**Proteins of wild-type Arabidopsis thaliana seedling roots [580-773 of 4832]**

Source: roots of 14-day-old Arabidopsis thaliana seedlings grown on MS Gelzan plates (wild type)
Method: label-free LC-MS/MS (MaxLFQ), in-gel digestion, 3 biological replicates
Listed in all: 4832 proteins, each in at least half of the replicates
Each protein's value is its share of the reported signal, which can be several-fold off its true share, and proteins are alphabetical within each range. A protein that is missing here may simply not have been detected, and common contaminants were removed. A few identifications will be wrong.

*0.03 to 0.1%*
4CL1 (4-coumarate--CoA ligase 1)
ACX1 (Peroxisomal acyl-coenzyme A oxidase 1)
ALATS (Alanine--tRNA ligase)
APM1 (Aminopeptidase M1)
APX3 (L-ascorbate peroxidase 3)
At1g04040 (At1g04040/F21M11_2)
At1g52360 (Coatomer subunit beta'-2)
At2g33210 (Chaperonin CPN60-like 1, mitochondrial)
At3g44330 (Nicalin)
At3g47520 (Malate dehydrogenase, chloroplastic)
At3g62360 (Uncharacterized protein At3g62360)
At4g10320 (Isoleucine--tRNA ligase, cytoplasmic)
At5g28840 (GDP-mannose 3,5-epimerase)
BON2 (Protein BONZAI 2)
CCT7 (T-complex protein 1 subunit eta)
CYOP (Probable cytosolic oligopeptidase A)
DAP (LL-diaminopimelate aminotransferase, chloroplastic)
DHDPS1 (4-hydroxy-tetrahydrodipicolinate synthase 1, chloroplastic)
EMB1027 (Arginine--tRNA ligase, chloroplastic/mitochondrial)
GDI2 (Guanosine nucleotide diphosphate dissociation inhibitor 2)
GLU2 (Ferredoxin-dependent glutamate synthase 2, chloroplastic)
GRF7 (14-3-3-like protein GF14 nu)
GSL-OH (Probable 2-oxoacid dependent dioxygenase)
GSTU24 (Glutathione S-transferase U24)
JAL20 (Jacalin-related lectin 20)
KPNB1 (Importin subunit beta-1)
LTA2 (Dihydrolipoyllysine-residue acetyltransferase component 4 of pyruvate dehydrogenase complex, chloroplastic)
MMT1 (Methionine S-methyltransferase)
MPK8 (Mitogen-activated protein kinase 8)
MUR1 (GDP-mannose 4,6 dehydratase 2)
NAA15 (N-terminal acetyltransferase A complex auxiliary subunit NAA15)
NDB2 (External alternative NAD(P)H-ubiquinone oxidoreductase B2, mitochondrial)
NPC3 (Non-specific phospholipase C3)
OVA9 (Glutamine--tRNA ligase, cytoplasmic)
PBD2 (Proteasome subunit beta type-2-B)
PCAP1 (Plasma membrane-associated cation-binding protein 1)
PER44 (Peroxidase 44)
PLP1 (Patatin-like protein 1)
RPN10 (26S proteasome non-ATPase regulatory subunit 4 homolog)
RPN9A (26S proteasome non-ATPase regulatory subunit 13 homolog A)
RPN9B (26S proteasome non-ATPase regulatory subunit 13 homolog B)
RPS11A (Small ribosomal subunit protein uS17z)
RPS13A (Small ribosomal subunit protein uS15z)
RPS27AB (Ubiquitin-ribosomal protein eS31y fusion protein)
RPS3C (Small ribosomal subunit protein uS3x)
Sec.
SSL8 (Protein STRICTOSIDINE SYNTHASE-LIKE 8)
SYT1 (Synaptotagmin-1)

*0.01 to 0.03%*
AATP2 (ADP,ATP carrier protein 2, chloroplastic)
ABCE2 (ABC transporter E family member 2)
ABCF1 (ABC transporter F family member 1)
ACR12 (ACT domain-containing protein ACR12)
AGAL3 (Alpha-galactosidase 3)
AIM1 (Peroxisomal fatty acid beta-oxidation multifunctional protein AIM1)
ALDH10A9 (Aminoaldehyde dehydrogenase ALDH10A9, peroxisomal)
ALDH2B4 (Aldehyde dehydrogenase family 2 member B4, mitochondrial)
ALDH2B7 (Aldehyde dehydrogenase family 2 member B7, mitochondrial)
ALDH2C4 (Aldehyde dehydrogenase family 2 member C4)
ALDH3H1 (Aldehyde dehydrogenase family 3 member H1)
AMT1-3 (Ammonium transporter 1 member 3)
AOC3 (Allene oxide cyclase 3, chloroplastic)
APS4 (ATP sulfurylase 4, chloroplastic)
ASD1 (Alpha-L-arabinofuranosidase 1)
At1g09620 (Leucine--tRNA ligase, cytoplasmic)
At1g10490 (RNA cytidine acetyltransferase 1)
At1g14810 (Semialdehyde dehydrogenase family protein)
At1g23190 (Probable phosphoglucomutase, cytoplasmic 1)
At1g24360 (3-oxoacyl-[acyl-carrier-protein] reductase, chloroplastic)
At1g30700 (Berberine bridge enzyme-like 8)
At1g51650 (ATP synthase subunit epsilon, mitochondrial)
At1g65820 (Glutathione S-transferase 3, mitochondrial)
At1g70190 (F20P5.9 protein)
At1g73200 (SMP-LTD domain-containing protein)
At2g21870 (Probable ATP synthase 24 kDa subunit, mitochondrial)
At2g26230 (Uricase)
At2g36290 (Alpha/beta-Hydrolases superfamily protein)
At3g07320 (glucan endo-1,3-beta-D-glucosidase)
At3g08947 (ARM repeat superfamily protein)
At4g01870 (TolB protein-like protein)
At4g10480 (Nascent polypeptide-associated complex subunit alpha-like protein 4)
At4g13780 (Methionine--tRNA ligase, cytoplasmic)
At4g20830 (Berberine bridge enzyme-like 19)
At4g28940 (Phosphorylase superfamily protein)
At4g29700 (Uncharacterized protein)
At5g01750 (Protein LURP-one-related 15)
At5g11770 (NADH dehydrogenase [ubiquinone] iron-sulfur protein 7, mitochondrial)
At5g19860 (Uncharacterized protein)
At5g63680 (Pyruvate kinase)
Atalba2
atpB (ATP synthase subunit beta, chloroplastic)
BAG7 (BAG family molecular chaperone regulator 7)
BCAT3 (Branched-chain-amino-acid aminotransferase 3, chloroplastic)
BETAB-AD (Beta-adaptin-like protein B)
BGLU25 (Probable inactive beta-glucosidase 25)
BTR1 (Protein BTR1)
BXL1 (Beta-D-xylosidase 1)
C1-FDX (mitochondrial complex I ferredoxin)
ChiC (Class V chitinase)
CIB22 (NADH dehydrogenase [ubiquinone] 1 beta subcomplex subunit 9)
CINV1 (Alkaline/neutral invertase CINV1)
CPK3 (Calcium-dependent protein kinase 3)
CYP708A2 (Cytochrome P450 708A2)
CYP98A3 (Cytochrome P450 98A3)
DHAD (Dihydroxy-acid dehydratase, chloroplastic)
DIN4 (2-oxoisovalerate dehydrogenase subunit beta 2, mitochondrial)
E1-BETA-2 (Pyruvate dehydrogenase E1 component subunit beta-3, chloroplastic)
EXL4 (Protein EXORDIUM-like 4)
FBA1 (Fructose-bisphosphate aldolase 1, chloroplastic)
FTSH3 (ATP-dependent zinc metalloprotease FTSH 3, mitochondrial)
G6PD3 (Glucose-6-phosphate 1-dehydrogenase 3, chloroplastic)
GAPB (Glyceraldehyde-3-phosphate dehydrogenase GAPB, chloroplastic)
GDPDL3 (Glycerophosphodiester phosphodiesterase GDPDL3)
GEP (Probable glutamyl endopeptidase, chloroplastic)
GGP1 (Gamma-glutamyl peptidase 1)
GLN1-2 (Glutamine synthetase cytosolic isozyme 1-2)
GLN2 (Glutamine synthetase, chloroplastic/mitochondrial)
GLO5 (Glycolate oxidase 3)
GLY3 (Persulfide dioxygenase ETHE1 homolog, mitochondrial)
GLYR1 (Glyoxylate/succinic semialdehyde reductase 1)
GPX6 (Probable phospholipid hydroperoxide glutathione peroxidase 6, mitochondrial)
GRF9 (14-3-3-like protein GF14 mu)
GSH1 (Glutamate--cysteine ligase, chloroplastic)
GSTU13 (Glutathione S-transferase U13)
GSTU8 (Glutathione S-transferase U8)
HDT2 (Histone deacetylase HDT2)
HSP70-15 (Heat shock 70 kDa protein 15)
IGMT1 (Indole glucosinolate O-methyltransferase 1)
IGMT5 (Indole glucosinolate O-methyltransferase 5)
IMB3 (EMBRYO DEFECTIVE 2734, (karyopherin enabling the transport of the cytoplasmic HYL1)
IPP1 (Isopentenyl-diphosphate Delta-isomerase I, chloroplastic)
KAT5 (3-ketoacyl-CoA thiolase 5, peroxisomal)
LAC3 (Laccase-3)
LAC7 (Laccase-7)
LACS4 (Long chain acyl-CoA synthetase 4)
LACS9 (Long chain acyl-CoA synthetase 9, chloroplastic)
LARP6B (La-related protein 6B)
LKHA4 (Leucine aminopeptidase)
MAM3 (Methylthioalkylmalate synthase 3, chloroplastic)
MLP329 (MLP-like protein 329)
MORF8 (Multiple organellar RNA editing factor 8, chloroplastic/mitochondrial)
MSR1 (Protein MANNAN SYNTHESIS-RELATED 1)
NIT1 (Nitrilase 1)
NSP4 (Thiohydroximate-O-sulfate sulfur/sulfate-lyase (nitrile-forming) NSP4)
NSP5 (Thiohydroximate-O-sulfate sulfur/sulfate-lyase (nitrile-forming) NSP5)
OXP1 (5-oxoprolinase 1)
PAB2 (Polyadenylate-binding protein 2)
PBD1 (Proteasome subunit beta type-2-A)
PBE2 (Proteasome subunit beta type-5-B)
PDH-E1 ALPHA (Pyruvate dehydrogenase E1 component subunit alpha-3, chloroplastic)
PDIL2-3 (Protein disulfide-isomerase 2-3)
PFK7 (ATP-dependent 6-phosphofructokinase 7)
PGIC (Glucose-6-phosphate isomerase, cytosolic)
PGK1 (Phosphoglycerate kinase 1, chloroplastic)
PKP2 (Plastidial pyruvate kinase 2)
PLAT1 (PLAT domain-containing protein 1)
PMDH1 (Malate dehydrogenase 1, peroxisomal)
PME2 (Pectinesterase 2)
PP2AA1 (Serine/threonine-protein phosphatase 2A 65 kDa regulatory subunit A alpha isoform)
PPA5 (Soluble inorganic pyrophosphatase 5)
PPA6 (Soluble inorganic pyrophosphatase 6, chloroplastic)
PRXIIE (Peroxiredoxin-2E, chloroplastic)
PUMP1 (Mitochondrial uncoupling protein 1)
PVA12 (Vesicle-associated protein 1-2)
PYD3 (Beta-ureidopropionase)
RABD2B (Ras-related protein RABD2b)
RFS5 (Probable galactinol--sucrose galactosyltransferase 5)
RPN11 (26S proteasome non-ATPase regulatory subunit 14 homolog)
RPN3B (26S proteasome non-ATPase regulatory subunit 3 homolog B)
RPN7 (26S proteasome non-ATPase regulatory subunit 6 homolog)
RPS21C (Small ribosomal subunit protein eS21y)
RPT3 (26S proteasome regulatory subunit 6B homolog)
SAHH2 (Adenosylhomocysteinase 2)
SEC23B (Protein transport protein SEC23 B)
SEC24A (Protein transport protein SEC24 A)
SEOA (Protein SIEVE ELEMENT OCCLUSION A)
SKS6 (SKU5-similar 6, SKU5 SIMILAR 6)
STL2P (SEC12-like protein 2)
SUR1 (S-alkyl-thiohydroximate lyase SUR1)
SYNC1 (Asparagine--tRNA ligase, cytoplasmic 1)
SYT5 (Synaptotagmin-5)
TEB (Protein TEEBE)
TOM40-1 (Mitochondrial import receptor subunit TOM40-1)
TRN1 (Transportin-1)
TUBA6 (Tubulin alpha-6 chain)
TUBB5 (Tubulin beta-5 chain)
TWN2 (Valine--tRNA ligase, mitochondrial 1)
UBP6 (Ubiquitin carboxyl-terminal hydrolase 6)
UEV1C (Ubiquitin-conjugating enzyme E2 variant 1C)
UGE4 (UDP-glucose 4-epimerase 4)
VDAC4 (Mitochondrial outer membrane protein porin 4)
VHA-d1 (V-type proton ATPase subunit d1)
VLN2 (Villin-2)
VTE6 (Protein VTE6, chloroplastic)
ZIP2 (Zinc transporter 2)